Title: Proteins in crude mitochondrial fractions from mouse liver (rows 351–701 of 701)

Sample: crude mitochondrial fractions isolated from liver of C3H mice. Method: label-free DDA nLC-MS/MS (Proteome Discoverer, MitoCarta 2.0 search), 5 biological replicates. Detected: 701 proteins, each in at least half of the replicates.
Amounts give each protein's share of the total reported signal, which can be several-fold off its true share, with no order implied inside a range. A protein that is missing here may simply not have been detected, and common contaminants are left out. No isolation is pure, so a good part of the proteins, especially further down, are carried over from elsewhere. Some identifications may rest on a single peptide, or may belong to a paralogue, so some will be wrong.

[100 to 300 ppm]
gene_name	protein_name	known_location
Acox1	Peroxisomal acyl-coenzyme A oxidase 1	peroxisome
Adhfe1	Hydroxyacid-oxoacid transhydrogenase, mitochondrial	mitochondrion
Ckmt1	Creatine kinase U-type, mitochondrial	mitochondrion
Clic4	Chloride intracellular channel protein 4	cytoplasm and cytoskeleton
Echdc3	Enoyl-CoA hydratase domain-containing protein 3, mitochondrial	mitochondrion
Endog	Endonuclease G, mitochondrial	mitochondrion
Lypla1	Acyl-protein thioesterase 1	cytoplasm and cell membrane
Mpc1	Mitochondrial pyruvate carrier 1	mitochondrion
Mpc2	Mitochondrial pyruvate carrier 2	mitochondrion
Naxd	ATP-dependent (S)-NAD(P)H-hydrate dehydratase	mitochondrion
Ndufaf8	NADH dehydrogenase [ubiquinone] 1 alpha subcomplex assembly factor 8	mitochondrion
NP_081520	GeneID:69875 Ndufa11	
NP_444394		
Ociad1	OCIA domain-containing protein 1	endosome
Pnpla8	Calcium-independent phospholipase A2-gamma	endoplasmic reticulum and mitochondrion
Poldip2	Polymerase delta-interacting protein 2	mitochondrion and nucleus
Prxl2a	Peroxiredoxin-like 2A	cytoplasm and secreted
Pxmp2	Peroxisomal membrane protein 2	peroxisome
Rtn4ip1	NAD(P)H oxidoreductase RTN4IP1, mitochondrial	mitochondrion
Samm50	Sorting and assembly machinery component 50 homolog	mitochondrion and cytoplasm
Stoml2	Stomatin-like protein 2, mitochondrial	cell membrane and mitochondrion
Tubb3	Tubulin beta-3 chain	cytoplasm and cytoskeleton

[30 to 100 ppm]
gene	protein_name	known_location
Abcb7	Iron-sulfur clusters transporter ABCB7, mitochondrial	mitochondrion
Abcb8	Mitochondrial potassium channel ATP-binding subunit	mitochondrion
Abhd11	sn-1-specific diacylglycerol lipase ABHD11	mitochondrion
Acss1	Acetyl-coenzyme A synthetase 2-like, mitochondrial	mitochondrion
Acss3	Acyl-CoA synthetase short-chain family member 3, mitochondrial	mitochondrion
Afg3l1	Mitochondrial inner membrane m-AAA protease component AFG3L1	mitochondrion
Apoo	MICOS complex subunit Mic26	mitochondrion and endoplasmic reticulum
Atp5mf	ATP synthase F(0) complex subunit f, mitochondrial	mitochondrion
Chchd1	Small ribosomal subunit protein mS37	mitochondrion and nucleus
Chchd4	Mitochondrial intermembrane space import and assembly protein 40	mitochondrion
Cisd2	CDGSH iron-sulfur domain-containing protein 2	endoplasmic reticulum and mitochondrion
Cisd3	CDGSH iron-sulfur domain-containing protein 3, mitochondrial	mitochondrion
Coa3	Cytochrome c oxidase assembly factor 3 homolog, mitochondrial	mitochondrion
Coa5	Cytochrome c oxidase assembly factor 5	
Coq3	Ubiquinone biosynthesis O-methyltransferase, mitochondrial	mitochondrion
Coq5	2-methoxy-6-polyprenyl-1,4-benzoquinol methylase, mitochondrial	mitochondrion
Coq7	NADPH-dependent 3-demethoxyubiquinone 3-hydroxylase, mitochondrial	mitochondrion
Cox8a	Cytochrome c oxidase subunit 8A, mitochondrial	mitochondrion
D2hgdh	D-2-hydroxyglutarate dehydrogenase, mitochondrial	mitochondrion
Dglucy	D-glutamate cyclase, mitochondrial	mitochondrion
Dhrs7b	Dehydrogenase/reductase SDR family member 7B	endoplasmic reticulum
Dnajc19	Mitochondrial import inner membrane translocase subunit TIM14	mitochondrion
Ears2	Nondiscriminating glutamyl-tRNA synthetase EARS2, mitochondrial	mitochondrion
Echdc1	Ethylmalonyl-CoA decarboxylase	cytoplasm and cytosol
Fam162a	Protein FAM162A	mitochondrion
Fis1	Mitochondrial fission 1 protein	mitochondrion and peroxisome
Fxn	Frataxin, mitochondrial	mitochondrion and cytoplasm
Gatm	Glycine amidinotransferase, mitochondrial	mitochondrion
Gfm1	Elongation factor G, mitochondrial	mitochondrion
Glod4	Glyoxalase domain-containing protein 4	mitochondrion
Hint1	Adenosine 5'-monophosphoramidase HINT1	cytoplasm and nucleus
Hk2	Hexokinase-2	mitochondrion and cytoplasm
Iba57	Iron-sulfur cluster assembly factor IBA57, mitochondrial	mitochondrion
Immt	MICOS complex subunit Mic60	mitochondrion
Isoc2a	Isochorismatase domain-containing protein 2A	cytoplasm and nucleus
Kgd4	Alpha-ketoglutarate dehydrogenase component 4	mitochondrion
Kyat3	Kynurenine--oxoglutarate transaminase 3	
Lars2	Probable leucine--tRNA ligase, mitochondrial	mitochondrion
Letmd1	LETM1 domain-containing protein 1	mitochondrion and nucleus
Macrod1	ADP-ribose glycohydrolase MACROD1	nucleus
Maip1	m-AAA protease-interacting protein 1, mitochondrial	mitochondrion
Mcat	Malonyl-CoA-acyl carrier protein transacylase, mitochondrial	mitochondrion
Mmab	Corrinoid adenosyltransferase MMAB	mitochondrion
Mrpl1	Large ribosomal subunit protein uL1m	mitochondrion
Mrpl14	Large ribosomal subunit protein uL14m	mitochondrion
Mrpl15	Large ribosomal subunit protein uL15m	mitochondrion
Mrpl18	Large ribosomal subunit protein uL18m	mitochondrion
Mrpl19	Large ribosomal subunit protein bL19m	mitochondrion
Mrpl2	Large ribosomal subunit protein uL2m	mitochondrion
Mrpl28	Large ribosomal subunit protein bL28m	mitochondrion
Mrpl3	Large ribosomal subunit protein uL3m	mitochondrion
Mrpl33	Large ribosomal subunit protein bL33m	mitochondrion
Mrpl37	Large ribosomal subunit protein mL37	mitochondrion
Mrpl39	Large ribosomal subunit protein mL39	mitochondrion
Mrpl41	Large ribosomal subunit protein mL41	mitochondrion
Mrpl46	Large ribosomal subunit protein mL46	mitochondrion
Mrpl47	Large ribosomal subunit protein uL29m	mitochondrion
Mrpl53	Large ribosomal subunit protein mL53	mitochondrion
Mrpl9	Large ribosomal subunit protein bL9m	mitochondrion
Mrps16	Small ribosomal subunit protein bS16m	mitochondrion
Mrps18a	Large ribosomal subunit protein mL66	mitochondrion
Mrps22	Small ribosomal subunit protein mS22	mitochondrion
Mrps23	Small ribosomal subunit protein mS23	mitochondrion
Mrps35	Small ribosomal subunit protein mS35	mitochondrion
Mrps7	Small ribosomal subunit protein uS7m	mitochondrion
Mrrf	Ribosome-recycling factor, mitochondrial	mitochondrion
Mtco2	Cytochrome c oxidase subunit 2	mitochondrion
Mtfp1	Mitochondrial fission process protein 1	mitochondrion
Mtx2	Metaxin-2	mitochondrion
Nags	N-acetylglutamate synthase, mitochondrial	mitochondrion
Ndufa3	NADH dehydrogenase [ubiquinone] 1 alpha subcomplex subunit 3	mitochondrion
Ndufa6	NADH dehydrogenase [ubiquinone] 1 alpha subcomplex subunit 6	mitochondrion
Ndufaf1	Complex I intermediate-associated protein 30, mitochondrial	mitochondrion
Ndufaf2	NADH dehydrogenase [ubiquinone] 1 alpha subcomplex assembly factor 2	mitochondrion
Ndufaf3	NADH dehydrogenase [ubiquinone] 1 alpha subcomplex assembly factor 3	nucleus and mitochondrion
Ndufaf4	NADH dehydrogenase [ubiquinone] 1 alpha subcomplex assembly factor 4	mitochondrion and membrane
Ndufb10	NADH dehydrogenase [ubiquinone] 1 beta subcomplex subunit 10	mitochondrion
Ndufb11	NADH dehydrogenase [ubiquinone] 1 beta subcomplex subunit 11, mitochondrial	mitochondrion
Ndufb5	NADH dehydrogenase [ubiquinone] 1 beta subcomplex subunit 5, mitochondrial	mitochondrion
Nfu1	NFU1 iron-sulfur cluster scaffold homolog, mitochondrial	mitochondrion and cytoplasm
Nipsnap3b	Protein NipSnap homolog 3B	cytoplasm and cytosol
Nme3	Nucleoside diphosphate kinase 3	mitochondrion and cytoplasm
NP_001074599	GeneID:239017 Ogdhl	
NP_001139684		
NP_001161448		
NP_001186225		
NP_035597		
NP_038632		
NP_058561	GeneID:53415 Htatip2	
NP_082195		
Nt5dc3	5'-nucleotidase domain-containing protein 3	
Oxnad1	Oxidoreductase NAD-binding domain-containing protein 1	
Paics	Bifunctional phosphoribosylaminoimidazole carboxylase/phosphoribosylaminoimidazole succinocarboxamide synthetase	
Pam16	Mitochondrial import inner membrane translocase subunit TIM16	mitochondrion
Pdk1	[Pyruvate dehydrogenase (acetyl-transferring)] kinase isozyme 1, mitochondrial	mitochondrion
Pdk2	[Pyruvate dehydrogenase (acetyl-transferring)] kinase isozyme 2, mitochondrial	mitochondrion
Pgam5	Serine/threonine-protein phosphatase PGAM5, mitochondrial	mitochondrion
Pnpt1	Polyribonucleotide nucleotidyltransferase 1, mitochondrial	cytoplasm and mitochondrion
Ptcd3	Small ribosomal subunit protein mS39	mitochondrion
Ptges2	Prostaglandin E synthase 2	Golgi and nucleus
Ptrh2	Peptidyl-tRNA hydrolase 2, mitochondrial	mitochondrion
Pxmp4	Peroxisomal membrane protein 4	peroxisome
Q8VE95	UPF0598 protein C8orf82 homolog	
Rdh13	Retinol dehydrogenase 13	mitochondrion
Rdh14	Retinol dehydrogenase 14	
Rhot1	Mitochondrial Rho GTPase 1	mitochondrion
Rmdn3	Regulator of microtubule dynamics protein 3	mitochondrion and cytoplasm
Sccpdh	Saccharopine dehydrogenase-like oxidoreductase	
Sco1	Protein SCO1 homolog, mitochondrial	mitochondrion
Sdr39u1	Epimerase family protein SDR39U1	
Selenoo	Protein adenylyltransferase SelO, mitochondrial	mitochondrion
Shmt1	Serine hydroxymethyltransferase, cytosolic	cytoplasm
Slc16a1	Monocarboxylate transporter 1	cell membrane and basolateral cell membrane
Slc25a35	Solute carrier family 25 member 35	mitochondrion
Slc25a42	Mitochondrial coenzyme A transporter SLC25A42	mitochondrion
Slirp	SRA stem-loop-interacting RNA-binding protein, mitochondrial	mitochondrion and nucleus
Spg7	Mitochondrial inner membrane m-AAA protease component paraplegin	mitochondrion
Spryd4	SPRY domain-containing protein 4	
Ssbp1	Single-stranded DNA-binding protein, mitochondrial	mitochondrion
Synj2bp	Synaptojanin-2-binding protein	mitochondrion and cytoplasm
Tars2	Threonine--tRNA ligase, mitochondrial	mitochondrion
Timm10b	Mitochondrial import inner membrane translocase subunit Tim10 B	mitochondrion
Timm13	Mitochondrial import inner membrane translocase subunit Tim13	mitochondrion
Tmem205	Transmembrane protein 205	membrane
Tomm70	Mitochondrial import receptor subunit TOM70	mitochondrion
Tsfm	Elongation factor Ts, mitochondrial	mitochondrion
Txndc12	Thioredoxin domain-containing protein 12	endoplasmic reticulum
Txnrd1	Thioredoxin reductase 1, cytoplasmic	cytoplasm
Uqcrh	Cytochrome b-c1 complex subunit 6, mitochondrial	mitochondrion
Vdac3	Non-selective voltage-gated ion channel VDAC3	mitochondrion and membrane

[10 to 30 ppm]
gene_name	description	known_location
Aars2	Alanine--tRNA ligase, mitochondrial	mitochondrion
Abcb10	ATP-binding cassette sub-family B member 10, mitochondrial	mitochondrion
Abcb6	ATP-binding cassette sub-family B member 6	cell membrane and mitochondrion
Abcd2	ATP-binding cassette sub-family D member 2	peroxisome
Acsl4	Long-chain-fatty-acid--CoA ligase 4	mitochondrion and peroxisome
Afg1l	AFG1-like ATPase	mitochondrion
Agk	Acylglycerol kinase, mitochondrial	mitochondrion
Aifm2	Ferroptosis suppressor protein 1	lipid droplet and cell membrane
Ccdc51	Mitochondrial potassium channel	mitochondrion
Cmc1	COX assembly mitochondrial protein homolog	mitochondrion
Cmc2	COX assembly mitochondrial protein 2 homolog	mitochondrion
Coa6	Cytochrome c oxidase assembly factor 6 homolog	mitochondrion
Dcxr	L-xylulose reductase	membrane and apical cell membrane
Eefsec	Selenocysteine-specific elongation factor	cytoplasm and nucleus
Gadd45gip1	Large ribosomal subunit protein mL64	mitochondrion and nucleus
Gfer	FAD-linked sulfhydryl oxidase ALR	mitochondrion
Gk	Glycerol kinase	mitochondrion and nucleus
Gpam	Glycerol-3-phosphate acyltransferase 1, mitochondrial	mitochondrion
Grsf1	G-rich sequence factor 1	mitochondrion
Hccs	Holocytochrome c-type synthase	mitochondrion and membrane
Hdhd5	Haloacid dehalogenase-like hydrolase domain-containing 5	
Hk1	Hexokinase-1	mitochondrion and cytoplasm
Htra2	Serine protease HTRA2, mitochondrial	mitochondrion
Lipt1	Lipoyl amidotransferase LIPT1, mitochondrial	mitochondrion
Lyplal1	Lysophospholipase-like protein 1	cytoplasm and cytosol
Mcu	Calcium uniporter protein, mitochondrial	mitochondrion
Me3	NADP-dependent malic enzyme, mitochondrial	mitochondrion
Mfn1	Mitofusin-1	mitochondrion
Mipep	Mitochondrial intermediate peptidase	mitochondrion
Mpv17	Mitochondrial inner membrane protein Mpv17	mitochondrion
Mrpl11	Large ribosomal subunit protein uL11m	mitochondrion
Mrpl13	Large ribosomal subunit protein uL13m	mitochondrion
Mrpl22	Large ribosomal subunit protein uL22m	mitochondrion
Mrpl23	Large ribosomal subunit protein uL23m	mitochondrion
Mrpl24	Large ribosomal subunit protein uL24m	mitochondrion
Mrpl27	Large ribosomal subunit protein bL27m	mitochondrion
Mrpl32	Large ribosomal subunit protein bL32m	mitochondrion
Mrpl38	Large ribosomal subunit protein mL38	mitochondrion
Mrpl40	Large ribosomal subunit protein mL40	mitochondrion
Mrpl45	Large ribosomal subunit protein mL45	mitochondrion
Mrpl48	Large ribosomal subunit protein mL48	mitochondrion
Mrpl49	Large ribosomal subunit protein mL49	mitochondrion
Mrpl50	Large ribosomal subunit protein mL50	mitochondrion
Mrpl57	Large ribosomal subunit protein mL63	mitochondrion
Mrpl58	Large ribosomal subunit protein mL62	mitochondrion
Mrps14	Small ribosomal subunit protein uS14m	mitochondrion
Mrps15	Small ribosomal subunit protein uS15m	mitochondrion
Mrps17	Small ribosomal subunit protein uS17m	mitochondrion
Mrps2	Small ribosomal subunit protein uS2m	mitochondrion
Mrps26	Small ribosomal subunit protein mS26	mitochondrion
Mrps27	Small ribosomal subunit protein mS27	cytoplasm and mitochondrion
Mrps31	Small ribosomal subunit protein mS31	mitochondrion
Mrps5	Small ribosomal subunit protein uS5m	mitochondrion
Mrps6	Small ribosomal subunit protein bS6m	mitochondrion
Mrps9	Small ribosomal subunit protein uS9m	mitochondrion
Msrb2	Methionine-R-sulfoxide reductase B2, mitochondrial	mitochondrion
Mtch1	Mitochondrial carrier homolog 1	mitochondrion
Mthfs	5-formyltetrahydrofolate cyclo-ligase	cytoplasm
Ndufaf6	NADH dehydrogenase (ubiquinone) complex I, assembly factor 6	mitochondrion
Ndufb6	NADH dehydrogenase [ubiquinone] 1 beta subcomplex subunit 6	mitochondrion
Nmnat3	Nicotinamide/nicotinic acid mononucleotide adenylyltransferase 3	mitochondrion
NP_001028769		
NP_001140162		
NP_034813		
NP_038659		
NP_058593		
NP_112419		
NP_765986		
NP_848914		
Oxa1l	Mitochondrial inner membrane protein OXA1L	mitochondrion
Pck2	Phosphoenolpyruvate carboxykinase [GTP], mitochondrial	mitochondrion
Pdf	Peptide deformylase, mitochondrial	mitochondrion
Pdk4	[Pyruvate dehydrogenase (acetyl-transferring)] kinase isozyme 4, mitochondrial	mitochondrion
Pdp1	[Pyruvate dehydrogenase [acetyl-transferring]]-phosphatase 1, mitochondrial	mitochondrion
Pdp2	[Pyruvate dehydrogenase [acetyl-transferring]]-phosphatase 2, mitochondrial	mitochondrion
Pisd	Phosphatidylserine decarboxylase proenzyme, mitochondrial	mitochondrion and cytoplasm
Ptpmt1	Phosphatidylglycerophosphatase and protein-tyrosine phosphatase 1	mitochondrion
Rab5if	GEL complex subunit OPTI	endoplasmic reticulum and mitochondrion
Rars2	Probable arginine--tRNA ligase, mitochondrial	mitochondrion
Rexo2	Oligoribonuclease, mitochondrial	mitochondrion and cytoplasm
Sars2	Serine--tRNA ligase, mitochondrial	mitochondrion
Sco2	Protein SCO2 homolog, mitochondrial	mitochondrion
Sfxn5	Sideroflexin-5	mitochondrion
Sirt3	NAD-dependent protein deacetylase sirtuin-3	mitochondrion and cytoplasm
Slc25a16	Solute carrier family 25 member 16	mitochondrion
Slc25a23	Mitochondrial adenyl nucleotide antiporter SLC25A23	mitochondrion
Slc25a46	Mitochondrial outer membrane protein SLC25A46	mitochondrion
Smim20	Small integral membrane protein 20	mitochondrion and secreted
Tefm	Transcription elongation factor, mitochondrial	mitochondrion
Tfb1m	Dimethyladenosine transferase 1, mitochondrial	mitochondrion
Them4	Acyl-coenzyme A thioesterase THEM4	cell membrane and cell projection
Timm21	Mitochondrial import inner membrane translocase subunit Tim21	mitochondrion
Tmlhe	Trimethyllysine dioxygenase, mitochondrial	mitochondrion
Tomm20	Mitochondrial import receptor subunit TOM20 homolog	mitochondrion
Tomm22	Mitochondrial import receptor subunit TOM22 homolog	mitochondrion
Tomm5	Mitochondrial import receptor subunit TOM5 homolog	mitochondrion
Trmu	Mitochondrial tRNA-specific 2-thiouridylase 1	mitochondrion
Txn2	Thioredoxin, mitochondrial	mitochondrion
Ucp3	Putative mitochondrial transporter UCP3	mitochondrion
Vars2	Valine--tRNA ligase, mitochondrial	mitochondrion
Yme1l1	ATP-dependent zinc metalloprotease YME1L1	mitochondrion

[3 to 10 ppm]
gene_name	protein	known_location
Acaca	Acetyl-CoA carboxylase 1	cytoplasm and cytosol
Aldh1l2	Mitochondrial 10-formyltetrahydrofolate dehydrogenase	mitochondrion
Arf5	ADP-ribosylation factor 5	Golgi and cytoplasm
Armc10	Armadillo repeat-containing protein 10	endoplasmic reticulum and mitochondrion
Atp5mk	ATP synthase F(0) complex subunit k, mitochondrial	mitochondrion
Bcs1l	Mitochondrial chaperone BCS1	mitochondrion
Bnip3	BCL2/adenovirus E1B 19 kDa protein-interacting protein 3	mitochondrion
Ca5a	Carbonic anhydrase 5A, mitochondrial	mitochondrion
Ccdc90b	Coiled-coil domain-containing protein 90B, mitochondrial	mitochondrion
Chchd5	Coiled-coil-helix-coiled-coil-helix domain-containing protein 5	mitochondrion
Chchd6	MICOS complex subunit Mic25	mitochondrion
Comtd1	Catechol O-methyltransferase domain-containing protein 1	membrane
Coq10b	Coenzyme Q-binding protein COQ10 homolog B, mitochondrial	mitochondrion
Coq4	Ubiquinone biosynthesis protein COQ4 homolog, mitochondrial	mitochondrion
Cox17	Cytochrome c oxidase copper chaperone	mitochondrion and cytoplasm
Cox20	Cytochrome c oxidase assembly protein COX20, mitochondrial	mitochondrion
Crls1	Cardiolipin synthase (CMP-forming)	mitochondrion
Dars2	Aspartate--tRNA ligase, mitochondrial	mitochondrion
Dmac2l	ATP synthase subunit s, mitochondrial	mitochondrion
Dnajc15	DnaJ homolog subfamily C member 15	mitochondrion
Fam210a	Protein FAM210A	membrane and mitochondrion
Fdx2	Ferredoxin-2, mitochondrial	mitochondrion
Foxred1	FAD-dependent oxidoreductase domain-containing protein 1	mitochondrion
Fundc2	FUN14 domain-containing protein 2	mitochondrion and nucleus
Gars1	Glycine--tRNA ligase	cytoplasm and mitochondrion
Gatb	Glutamyl-tRNA(Gln) amidotransferase subunit B, mitochondrial	mitochondrion
Gatc	Glutamyl-tRNA(Gln) amidotransferase subunit C, mitochondrial	mitochondrion
Gls	Glutaminase kidney isoform, mitochondrial	mitochondrion and cytoplasm
Hao2	2-Hydroxyacid oxidase 2	peroxisome
Hars2	Histidine--tRNA ligase, mitochondrial	mitochondrion
Hint3	Adenosine 5'-monophosphoramidase HINT3	cytoplasm and nucleus
Hscb	Iron-sulfur cluster co-chaperone protein HscB	cytoplasm and mitochondrion
Immp2l	Mitochondrial inner membrane protease subunit 2	mitochondrion
Isca1	Iron-sulfur cluster assembly 1 homolog, mitochondrial	mitochondrion
Isca2	Iron-sulfur cluster assembly 2 homolog, mitochondrial	mitochondrion
Lias	Lipoyl synthase, mitochondrial	mitochondrion
Lyrm7	Complex III assembly factor LYRM7	mitochondrion
Maoa	Amine oxidase [flavin-containing] A	mitochondrion
Mettl15	12S rRNA N(4)-cytidine methyltransferase METTL15	mitochondrion
Mff	Mitochondrial fission factor	mitochondrion and peroxisome
Mrpl16	Large ribosomal subunit protein uL16m	mitochondrion
Mrpl21	Large ribosomal subunit protein bL21m	mitochondrion
Mrpl4	Large ribosomal subunit protein uL4m	mitochondrion
Mrpl42	Large ribosomal subunit protein mL42	mitochondrion
Mrpl55	Large ribosomal subunit protein mL55	mitochondrion
Mrps21	Small ribosomal subunit protein bS21m	mitochondrion
Mrps24	Small ribosomal subunit protein uS3m	mitochondrion
Mrps30	Large ribosomal subunit protein mL65	mitochondrion
Mtg1	Mitochondrial ribosome-associated GTPase 1	mitochondrion
Mtif2	Translation initiation factor IF-2, mitochondrial	mitochondrion
Mtnd4	NADH-ubiquinone oxidoreductase chain 4	mitochondrion
Mtpap	Poly(A) RNA polymerase, mitochondrial	cytoplasm and mitochondrion
Mtres1	Mitochondrial transcription rescue factor 1	mitochondrion
Ndufa1	NADH dehydrogenase [ubiquinone] 1 alpha subcomplex subunit 1	mitochondrion
Ndufaf5	Arginine-hydroxylase NDUFAF5, mitochondrial	mitochondrion
NP_001074509		
NP_001164983	GeneID:380698 Obscn	
Nudt6	Nucleoside diphosphate-linked moiety X motif 6	cytoplasm and nucleus
Nudt8	Mitochondrial coenzyme A diphosphatase NUDT8	mitochondrion
Opa3	Optic atrophy 3 protein homolog	mitochondrion
Oxld1	Oxidoreductase-like domain-containing protein 1	
Pdk3	[Pyruvate dehydrogenase (acetyl-transferring)] kinase isozyme 3, mitochondrial	mitochondrion
Ptcd2	Pentatricopeptide repeat-containing protein 2, mitochondrial	mitochondrion
Pycr2	Pyrroline-5-carboxylate reductase 2	cytoplasm and mitochondrion
Rmnd1	Required for meiotic nuclear division protein 1 homolog	mitochondrion
Sfxn3	Sideroflexin-3	mitochondrion
Slc25a32	Solute carrier family 25 member 32	mitochondrion
Supv3l1	ATP-dependent RNA helicase SUPV3L1, mitochondrial	nucleus and mitochondrion
Tars1	Threonine--tRNA ligase 1, cytoplasmic	cytoplasm
Timm22	Mitochondrial import inner membrane translocase subunit Tim22	mitochondrion
Timmdc1	Complex I assembly factor TIMMDC1, mitochondrial	mitochondrion
Tmem177	Transmembrane protein 177	mitochondrion
Triap1	TP53-regulated inhibitor of apoptosis 1	mitochondrion
Trmt10c	tRNA methyltransferase 10 homolog C	mitochondrion
Uqcc2	Ubiquinol-cytochrome c reductase complex assembly factor 2	mitochondrion
Uqcc4	Ubiquinol-cytochrome c reductase complex assembly factor 4	mitochondrion
Wars2	Tryptophan--tRNA ligase, mitochondrial	mitochondrion

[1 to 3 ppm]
gene_or_accession	description	known_location
Abhd10	Palmitoyl-protein thioesterase ABHD10, mitochondrial	mitochondrion
Atpaf2	ATP synthase mitochondrial F1 complex assembly factor 2	mitochondrion
Cars2	Probable cysteine--tRNA ligase, mitochondrial	mitochondrion
Cyp11a1	Cholesterol side-chain cleavage enzyme, mitochondrial	mitochondrion
Glrx2	Glutaredoxin-2, mitochondrial	mitochondrion and nucleus
Gpi	Glucose-6-phosphate isomerase	cytoplasm and secreted
Lipt2	Octanoyl-[acyl-carrier-protein]:protein N-octanoyltransferase LIPT2, mitochondrial	mitochondrion
Mrpl30	Large ribosomal subunit protein uL30m	mitochondrion
Mrps25	Small ribosomal subunit protein mS25	mitochondrion
mt-Nd2	NADH-ubiquinone oxidoreductase chain 2	mitochondrion
Ndufaf7	Protein arginine methyltransferase NDUFAF7, mitochondrial	mitochondrion
NP_001177193		
NP_780538	GeneID:103172 Chchd10	
Oma1	Metalloendopeptidase OMA1, mitochondrial	mitochondrion
Pdha2	Pyruvate dehydrogenase E1 component subunit alpha, testis-specific form, mitochondrial	mitochondrion
Sdhaf1	Succinate dehydrogenase assembly factor 1, mitochondrial	mitochondrion
Slc25a31	ADP/ATP translocase 4	mitochondrion and membrane

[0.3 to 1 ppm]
gene_name	protein
Acyp2	Acylphosphatase-2
Cox8b	Cytochrome c oxidase subunit 8B, mitochondrial

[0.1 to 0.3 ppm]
gene_name	protein	known_location
Atp5if1	ATPase inhibitor, mitochondrial	mitochondrion
Mrpl10	Large ribosomal subunit protein uL10m	mitochondrion